Mus musculus Beta-adducin (Add2) [Q9QYB8]

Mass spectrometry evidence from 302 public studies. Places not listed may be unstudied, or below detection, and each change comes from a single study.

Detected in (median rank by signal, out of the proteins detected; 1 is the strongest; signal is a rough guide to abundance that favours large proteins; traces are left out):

- reticulocytes | rank 100 of 2000 (1 study)
- midbrain | rank 170 of 5100 (1 study)
- prefrontal cortex | rank 190 of 5600 (4 studies, 150 to 270)
- dentate gyrus | rank 180 of 3800 (2 studies, 120 to 230)
- striatum | rank 270 of 4700 (11 studies, middle half 230 to 370)
- olfactory bulb | rank 260 of 3600 (3 studies, 240 to 330)
- frontal cortex | rank 280 of 4200 (3 studies, 220 to 460)
- cortical neurons (Mus musculus with West Nile virus) | rank 310 of 4800 (1 study)
- lens fiber cells | rank 220 of 2300 (1 study)
- thalamus | rank 340 of 5200 (2 studies, 250 to 430)
- hippocampus | rank 310 of 4100 (49 studies, middle half 240 to 460)
- cerebral cortex | rank 340 of 4400 (16 studies, middle half 280 to 570)
- corpus callosum | rank 400 of 5100 (2 studies, 270 to 530)
- brain | rank 370 of 4400 (46 studies, middle half 270 to 560)
- cortex | rank 340 of 3400 (4 studies, 100 to 520)
- hippocampal neurons | rank 520 of 8000 (1 study)
- mixed forebrain culture | rank 340 of 3300 (1 study)
- ventral tegmental area | rank 370 of 3200 (1 study)
- cortical neurons | rank 460 of 4900 (9 studies, middle half 350 to 640)
- medial prefrontal cortex | rank 370 of 2400 (1 study)
- motor cortex | rank 340 of 2100 (1 study)
- primary neurons | rank 730 of 9200 (1 study)
- caudate putamen | rank 320 of 1500 (1 study)
- cultured hippocampal neurons | rank 560 of 4400 (1 study)
- cortico-hippocampal neurons | rank 530 of 3800 (1 study)
- hypothalamus | rank 530 of 3600 (8 studies, middle half 480 to 620)
- spinal cord | rank 530 of 3300 (6 studies, 460 to 1100)
- hippocampal slice culture | rank 390 of 1800 (1 study)
- nucleus accumbens | rank 400 of 1700 (4 studies, 230 to 550)
- dentate gyrus granule cell layer | rank 620 of 3700 (1 study)
- medial forebrain bundle | rank 400 of 1500 (1 study)
- hippocampal CA pyramidal cell layer | rank 640 of 3800 (1 study)
- lens | rank 590 of 3100 (2 studies, 390 to 780)
- peripheral nerve | rank 580 of 2900 (1 study)
- brainstem | rank 760 of 5000 (2 studies, 400 to 1100)
- sciatic nerve | rank 850 of 5500 (6 studies, 610 to 1500)
- ventral mesencephalon | rank 440 of 1500 (1 study)
- cerebellum | rank 700 of 3600 (11 studies, middle half 660 to 1100)
- glomeruli | rank 1200 of 9700 (1 study)
- embryonic cerebral cortex | rank 1000 of 6200 (2 studies, 720 to 1300)
- quadriceps muscle | rank 830 of 4000 (1 study)
- forebrain | rank 970 of 4700 (2 studies, 340 to 1600)
- cortical astrocytes | rank 490 of 1200 (1 study)
- mesangial cells | rank 900 of 3500 (1 study)
- embryo head | rank 1300 of 7400 (1 study)
- dorsal root ganglion | rank 1400 of 7900 (3 studies, 250 to 1700)
- forebrain excitatory neurons | rank 1200 of 4700 (1 study)
- inhibitory forebrain neurons | rank 1100 of 3800 (1 study)
- neuroblastoma tumor | rank 1600 of 8200 (2 studies, 1500 to 1800)
- tendon | rank 910 of 2300 (1 study)
- neural retina | rank 1500 of 6200 (2 studies, 1200 to 1800)
- bone marrow | rank 1300 of 4400 (4 studies, 650 to 1800)
- iKras PDAC cells | rank 1400 of 5100 (1 study)
- spleen | rank 1700 of 7800 (8 studies, middle half 1300 to 2700)
- retina | rank 1300 of 3800 (14 studies, middle half 1200 to 1400)
- blood basophils | rank 1300 of 3700 (1 study)
- kidney glomerulus | rank 2000 of 8800 (1 study)
- Purkinje cells | rank 1100 of 2600 (1 study)
- fetal liver HSPCs | rank 1400 of 3800 (1 study)
- circle of Willis | rank 1400 of 4000 (1 study)
- cortical projection neurons | rank 880 of 1400 (1 study)
- glomerulus | rank 1900 of 6200 (4 studies, 1300 to 2600)
- aorta | rank 1600 of 4200 (2 studies, 650 to 2500)
- cortical cultures (Mus musculus with Human alphaherpesvirus 1) | rank 1600 of 4100 (1 study)
- thymus | rank 2300 of 8000 (1 study)
- femur | rank 2200 of 6200 (1 study)
- cerebral microvessels | rank 1300 of 2300 (1 study)
- cortical cultures | rank 1800 of 4200 (1 study)
- lung adenocarcinoma cells | rank 2100 of 5500 (1 study)
- late 1-cell embryo | rank 2100 of 5200 (2 studies, 1100 to 3100)
- pelvis | rank 2300 of 6100 (1 study)
- heart | rank 2000 of 4700 (7 studies, 370 to 3500)
- KPK cells | rank 1800 of 3700 (1 study)
- left atrium | rank 2200 of 5500 (1 study)
- KP-1 cells | rank 1800 of 3600 (1 study)
- right ventricle | rank 1800 of 3600 (2 studies, 840 to 2800)
- AML12 cells | rank 2000 of 4100 (1 study)
- neocortex | rank 2300 of 5100 (1 study)
- heart left ventricle | rank 2300 of 5100 (2 studies, 1100 to 3500)
- MII oocytes | rank 2300 of 5200 (2 studies, 1400 to 3200)
- left ventricle | rank 1900 of 3500 (2 studies, 830 to 3000)
- neural progenitor cells | rank 1600 of 2400 (1 study)
- forearm bone | rank 2600 of 6400 (1 study)
- late 2-cell embryo | rank 2500 of 5200 (2 studies, 1400 to 3500)
- spinal cord stem cell cultures | rank 2500 of 4900 (1 study)
- bEnd.3 cells | rank 2700 of 5600 (1 study)
- right atrium | rank 2700 of 5500 (2 studies, 2000 to 3500)
- hippocampal graft (Homo sapiens with Mus musculus) | rank 3400 of 7600 (1 study)
- C2C12 cells | rank 3300 of 7200 (1 study)
- subcutaneous white adipose tissue | rank 3100 of 6100 (1 study)
- lung | rank 3000 of 5800 (9 studies, middle half 2100 to 3800)
- gonadal adipose tissue | rank 3300 of 6400 (1 study)
- blood myeloid cells | rank 3200 of 6000 (1 study)
- glomerular endothelial cells | rank 2600 of 4000 (1 study)
- lung tumor | rank 2900 of 4400 (1 study)
- adipose tissue | rank 3600 of 6500 (1 study)
- calvaria | rank 3100 of 4600 (1 study)
- colon | rank 4600 of 9400 (2 studies, 2200 to 7000)
- brain endothelial cells | rank 4000 of 7200 (1 study)
- visceral adipose tissue | rank 3800 of 6300 (2 studies, 2500 to 5100)
- subcutaneous adipose tissue | rank 3800 of 6200 (2 studies, 2600 to 5100)
- brown adipose tissue | rank 3800 of 6300 (2 studies, 3100 to 4600)
- liver | rank 4200 of 7600 (10 studies, middle half 3300 to 5200)
- thoracic aorta | rank 4400 of 7900 (1 study)
- astrocytes | rank 4000 of 6200 (1 study)
- large intestine | rank 4500 of 7300 (1 study)
- pancreas | rank 5400 of 7900 (1 study)

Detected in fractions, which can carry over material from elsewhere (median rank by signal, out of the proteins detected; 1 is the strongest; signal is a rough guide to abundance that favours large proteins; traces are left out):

- brain, RNA-bound proteins (XRNAX) | rank 69 of 670 (1 study)
- hippocampus, cytosol | rank 280 of 7800 (1 study)
- brain, synaptoneurosomes | rank 220 of 4300 (1 study)
- cerebral cortex, synaptoneurosomes | rank 260 of 5500 (2 studies, 140 to 370)
- hippocampus, FACS-sorted mossy fiber synaptosomes | rank 180 of 2400 (1 study)
- cerebral cortex, cytosol | rank 410 of 8200 (1 study)
- hippocampus, synaptic membranes | rank 260 of 2900 (1 study)
- cerebral cortex, synaptosomes | rank 400 of 6400 (2 studies, 350 to 450)
- prefrontal cortex, synaptic membranes | rank 280 of 3100 (1 study)
- spinal cord, insoluble fraction | rank 340 of 3800 (1 study)
- striatum, synaptic membranes | rank 310 of 3000 (1 study)
- cerebral cortex, synaptic fraction | rank 250 of 1700 (1 study)
- cortical neuron neurites, neurites | rank 440 of 4500 (1 study)
- hippocampus, autophagic vesicles | rank 290 of 1800 (1 study)
- striatum, synaptosomes | rank 610 of 7800 (1 study)
- brain, membranes | rank 450 of 3900 (3 studies, 300 to 490)
- cortical neuron soma, soma | rank 560 of 5800 (1 study)
- brain, synaptosomes | rank 340 of 1800 (1 study)
- hippocampus, synaptosomes | rank 560 of 3900 (6 studies, 300 to 870)
- synaptosomes | rank 490 of 3000 (1 study)
- hippocampus, soluble fraction | rank 340 of 1500 (1 study)
- hippocampus, P2 membrane fraction | rank 490 of 2900 (1 study)
- cerebellum, synaptic membranes | rank 510 of 3000 (1 study)
- inferior colliculus, synaptosome-enriched P2 fraction | rank 710 of 4700 (1 study)
- brain, synaptic vesicles | rank 590 of 3100 (1 study)
- frontal cortex, synaptosomes | rank 650 of 3100 (1 study)
- cortical neurons, membranes | rank 570 of 2100 (1 study)
- brain, mitochondria | rank 750 of 3100 (1 study)
- retina, membranes | rank 960 of 4200 (1 study)
- brain and spinal cord, myelin | rank 1300 of 4400 (1 study)

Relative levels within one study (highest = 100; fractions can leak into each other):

- mesangial cells 100, glomerular endothelial cells 13
- brain 100, kidney 12, liver 12
- late 1-cell embryo 100, MII oocytes 81, 4-cell embryo 76, late 2-cell embryo 76, down to blastocyst 48
- hippocampus 100, cerebral cortex 98, cerebellum 39
- brain 100, liver 28, kidney 16
- brain 100, spleen 17, bone marrow 14, lung 11, down to stomach 4
- dorsal spinal cord 100, sciatic nerve 49, dorsal root ganglion 31, paw skin 1
- hippocampus 100, frontal cortex 95, striatum 82, septum 80, down to cerebellum 43

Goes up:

- brain of C57BL/6J mice; 4 weeks vs 1 week of age: 1.9-fold (n=9)
- mouse EPP2 pancreatic cancer cells with doxycycline-induced Cas9; 50 nM rapamycin (40 h) vs DMSO in control cells: 2.5-fold (n=5)
- mouse EPP2 pancreatic cancer cells with doxycycline-induced Cas9; 50 nM rapamycin (40 h) vs DMSO in Ctu1 knockout cells: 2.5-fold (n=5)
- mouse EPP2 pancreatic cancer cells with doxycycline-induced Cas9; 50 nM rapamycin (40 h) vs DMSO in Elp3 knockout cells: 2.3-fold (n=5)
- whole lenses of postnatal day 1 C57BL/6J mice vs whole lenses of embryonic day 15.5 C57BL/6J mice; postnatal day 1 vs embryonic day 15.5, wild type: 1.5-fold (n=3)
- Lin-negative leukemia stem cells sorted from spleens of leukemic mice; Slc6a6 (TauT) knockout vs wild type: 1.9-fold (n=5)
- CD11b-positive microglia isolated from cerebrum of mice; APP NL-G-F knock-in vs wild type, 12 months old: 2.5-fold (n=3)
- neocortex lysate of CD-1 mice; E15.5 vs E14: 2.4-fold (n=3)

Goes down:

- secreted proteins in concentrated culture supernatant of mouse 9091 pancreatic cancer cells; trametinib plus nintedanib (7 days) vs untreated: 1.7-fold (n=3)
- laser-microdissected brain tissue regions of mice; amyloid plaques of APPPS1-21 mice vs regions of non-transgenic littermates: 2.8-fold (n=6)
- cerebellum of adult mice; insulin glargine vs vehicle, in Atm knockout: 1.8-fold (n=3)
- hearts of adult C57BL/6J mice; Alpk3 W1538X mutant (control AAV9) vs wild type: 2-fold (n=5)
- livers of adult female mice after 24 h fasting; hepatocyte Tsc1 knockout vs wild type: 1.6-fold (n=4)
- livers of adult female mice after 24 h fasting; hepatocyte Tsc1 knockout with RagA GTP vs wild type: 2.6-fold (n=4)
- lung tissue of mice; bleomycin-induced fibrosis at day 28 vs healthy day 0: 1.9-fold (n=4)
- spleen of C57BL/6J mice; 4 weeks vs 1 week of age: 1.9-fold (n=10)
- spleen of C57BL/6J mice; 8 weeks vs 4 weeks of age: 1.7-fold (n=10)

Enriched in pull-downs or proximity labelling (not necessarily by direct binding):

- brain tissue of wild-type and R6/2 Huntington's disease model mice, co-immunoprecipitation; anti-RBM5 mouse antibody pull-down vs no-antibody control, R6/2 model: 2.7-fold (n=4)
- cerebral cortex of E18.5 mouse embryos; anti-Menin pull-down vs control IgG pull-down: 8.6-fold (n=2)
- co-immunoprecipitates from cultured mouse hippocampal neurons (DIV 20); alpha-adducin pull-down vs control IgG: quantified only in adducin bait (n=2)
- streptavidin pull-downs from L3-L5 dorsal root ganglia of adult mice fed biotin water; Advillin-Cre TurboID vs Cre-negative control, both given biotin water: 8-fold (n=8)
- streptavidin pull-downs from medial forebrain bundle of adult mice with APEX2 expressed in dopaminergic neurons; APEX2 labeling vs APEX2-negative control: 4.5-fold (n=4)
- streptavidin pull-downs from plantar paw skin of adult mice fed biotin water; Advillin-Cre TurboID vs Cre-negative control, both given biotin water: quantified only in TurboID peripheral terminals (n=9)
- streptavidin pull-downs from ventral midbrain of adult mice with APEX2 expressed in dopaminergic neurons; APEX2 labeling vs APEX2-negative control: 5.4-fold (n=4)

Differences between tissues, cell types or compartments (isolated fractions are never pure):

- Mus musculus; isolated brain endothelial cells vs full brain tissue: 150-fold lower (n=4)
- Mus musculus synaptic membranes; cerebellum vs hippocampus, males: 1.9-fold lower (n=4)
- Mus musculus; cerebellum vs frontal cortex: 2.3-fold lower (n=8)
- Mus musculus; dorsal spinal cord vs dorsal root ganglia: 3.2-fold higher (n=6)
- Mus musculus; kidney vs brain: 8.4-fold lower (n=2)
- Mus musculus; kidney vs brain: 6.5-fold lower (n=2)
- heart tissue of mice; left atrium vs left ventricle: 2.7-fold higher (n=3)
- Mus musculus; liver vs brain: 8.4-fold lower (n=2)
- Mus musculus; liver vs brain: 3.6-fold lower (n=2)
- Mus musculus nuclear extract; lung vs liver, ZT7: 9.1-fold higher (n=3)
- Mus musculus; mesangial cells vs endothelial cells: 7.4-fold higher (n=5)
- mouse neural stem cells; nucleus vs whole cell input: 1.5-fold lower (n=4)
- mouse neural stem cells; nucleus vs cytosol: 1.9-fold lower (n=4)
- Mus musculus; podocytes vs endothelial cells: 3-fold lower (n=5)
- heart tissue of mice; right atrium vs right ventricle: 2.6-fold higher (n=3)

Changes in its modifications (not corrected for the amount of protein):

- S11 phosphorylation (Q9QYB8): mouse Ba/F3 pro-B cells expressing JAK2; JAK2 V617F vs wild-type JAK2, both untreated: 1.5-fold higher (n=4)
- S11 phosphorylation (Q9QYB8): ULK1/ULK2 double knockout mouse embryonic fibroblasts; HBSS starvation (1 h) vs fed DMEM, in ULK1-re-expressing cells: 2-fold lower (n=5)
- S455 phosphorylation (Q9QYB8): cultured hippocampal neurons from mouse embryos (DIV21); high KCl (56 mM, 5 min) vs low KCl (5.6 mM, 5 min): 2.2-fold lower (n=4)
- S455 phosphorylation (Q9QYB8): hippocampus of 4-week-old mice; TrkC D240A;D242A knock-in vs wild type: 1.3-fold higher (n=4)
- S455 phosphorylation (Q9QYB8): hippocampus of adult male C57BL/6N mice; pilocarpine-induced status epilepticus vs mock treatment, both 4 h after, diazepam given to both: 1.4-fold lower (n=4)
- S530 phosphorylation (Q9QYB8): cultured hippocampal neurons from mouse embryos (DIV21); high KCl (56 mM, 5 min) vs low KCl (5.6 mM, 5 min): 1.6-fold lower (n=4)
- S530 phosphorylation (Q9QYB8): hippocampus of adult male C57BL/6N mice; pilocarpine-induced status epilepticus vs mock treatment, 4 h, both given diazepam: 2-fold lower (n=4)
- S530 phosphorylation (Q9QYB8): mouse NMuMG mammary epithelial cells stably expressing the indicated construct; full-length Fgfr2 overexpression vs GFP: 1.7-fold higher (n=4)
- S530 phosphorylation (Q9QYB8): mouse NMuMG mammary epithelial cells stably expressing the indicated construct; Fgfr2 lacking exon 18 overexpression vs GFP: 1.9-fold higher (n=4)
- S532 phosphorylation (Q9QYB8): cultured hippocampal neurons from mouse embryos (DIV21); high KCl (56 mM, 5 min) vs low KCl (5.6 mM, 5 min): 1.6-fold lower (n=4)
- S594 phosphorylation (Q9QYB8): mouse Ba/F3 pro-B cells expressing JAK2; JAK2 V617F vs wild-type JAK2, both untreated: 2.3-fold higher (n=4)
- S594 phosphorylation (Q9QYB8): mouse Ba/F3 pro-B cells expressing JAK2 V617F; Ybx1 shRNA knockdown vs non-targeting shRNA: quantified only in Ybx1 knockdown (n=4)
- S594 phosphorylation (Q9QYB8): cortex of 4-6 week-old mice; TrkC D240A;D242A knock-in vs wild type: 1.4-fold lower (n=4)
- S594 phosphorylation (Q9QYB8): ULK1/ULK2 double knockout mouse embryonic fibroblasts; HBSS starvation (1 h) vs fed DMEM, in ULK1-re-expressing cells: 2.3-fold lower (n=5)
- S598 phosphorylation (Q9QYB8): mouse Ba/F3 pro-B cells expressing JAK2; EPO vs untreated, wild-type JAK2: quantified only in WT untreated (n=4)
- S598 phosphorylation (Q9QYB8): mouse Ba/F3 pro-B cells expressing JAK2; ruxolitinib and EPO vs EPO alone, wild-type JAK2: quantified only in WT RUX+EPO (n=4)
- S598 phosphorylation (Q9QYB8): cultured hippocampal neurons from mouse embryos (DIV21); high KCl (56 mM, 5 min) vs low KCl (5.6 mM, 5 min): 1.4-fold higher (n=4)
- S598 phosphorylation (Q9QYB8): striatum of mice; low dose SKF vs vehicle: 2.5-fold lower (n=4)
- S602 phosphorylation (Q9QYB8): mouse Ba/F3 pro-B cells expressing JAK2 V617F; Ybx1 shRNA knockdown vs non-targeting shRNA: 2.4-fold higher (n=4)
- S602 phosphorylation (Q9QYB8): cortex of 4-6 week-old mice; TrkC D240A;D242A knock-in vs wild type: 1.4-fold lower (n=4)
- S602 phosphorylation (Q9QYB8): cultured hippocampal neurons from mouse embryos (DIV21); high KCl (56 mM, 5 min) vs low KCl (5.6 mM, 5 min): 1.5-fold higher (n=4)
- S602 phosphorylation (Q9QYB8): hippocampus of 4-week-old mice; TrkC D240A;D242A knock-in vs wild type: 1.4-fold lower (n=4)
- S602 phosphorylation (Q9QYB8): mouse NMuMG mammary epithelial cells stably expressing the indicated construct; full-length Fgfr2 overexpression vs GFP: 1.6-fold higher (n=4)
- S602 phosphorylation (Q9QYB8): mouse NMuMG mammary epithelial cells stably expressing the indicated construct; Fgfr2 lacking exon 18 overexpression vs GFP: 1.6-fold higher (n=4)
- S602+S606 phosphorylation (Q9QYB8): hippocampus of 4-week-old mice; TrkC D240A;D242A knock-in vs wild type: 1.4-fold lower (n=4)
- S606 phosphorylation (Q9QYB8): cultured hippocampal neurons from mouse embryos (DIV21); high KCl (56 mM, 5 min) vs low KCl (5.6 mM, 5 min): 1.9-fold higher (n=4)
- S608 phosphorylation (Q9QYB8): brain hemispheres of mice; K3 tauopathy transgenic vs wild type, both vehicle-treated: 2-fold lower (n=4)
- S608 phosphorylation (Q9QYB8): cultured hippocampal neurons from mouse embryos (DIV21); high KCl (56 mM, 5 min) vs low KCl (5.6 mM, 5 min): 2.4-fold higher (n=4)
- S614 phosphorylation (Q9QYB8): mouse NMuMG mammary epithelial cells stably expressing the indicated construct; Fgfr2 lacking exon 18 overexpression vs GFP: 1.7-fold higher (n=4)
- S614+S620+T622 phosphorylation (Q9QYB8): cortex of 4-6 week-old mice; TrkC D240A;D242A knock-in vs wild type: 1.5-fold higher (n=4)
- S618 phosphorylation (Q9QYB8): cortex of 4-6 week-old mice; TrkC D240A;D242A knock-in vs wild type: 1.4-fold lower (n=4)
- S618 phosphorylation (Q9QYB8): hippocampus of 4-week-old mice; TrkC D240A;D242A knock-in vs wild type: 1.3-fold lower (n=4)
- S618 phosphorylation (Q9QYB8): mouse NMuMG mammary epithelial cells stably expressing the indicated construct; Fgfr2 lacking exon 18 overexpression vs GFP: 1.7-fold higher (n=4)
- S678 phosphorylation (Q9QYB8): hippocampus of adult male C57BL/6N mice; pilocarpine-induced status epilepticus vs mock treatment, both 4 h after, diazepam given to both: 1.5-fold lower (n=4)
- S692 and/or S696 phosphorylation (Q9QYB8): mouse Ba/F3 pro-B cells expressing JAK2; JAK2 V617F vs wild-type JAK2, both untreated: 2-fold higher (n=4)
- S692 and/or S696 and/or S700 phosphorylation (Q9QYB8): hippocampus of adult male C57BL/6N mice; pilocarpine-induced status epilepticus vs mock treatment, 4 h, both given diazepam: 2.4-fold lower (n=4)
- Y489 phosphorylation (Q9QYB8): mouse NMuMG mammary epithelial cells stably expressing the indicated construct; full-length Fgfr2 overexpression vs GFP: quantified only in Fgfr2-FL (n=4)
- Y489 phosphorylation (Q9QYB8): mouse NMuMG mammary epithelial cells stably expressing the indicated construct; Fgfr2 lacking exon 18 overexpression vs GFP: quantified only in Fgfr2-dE18 (n=4)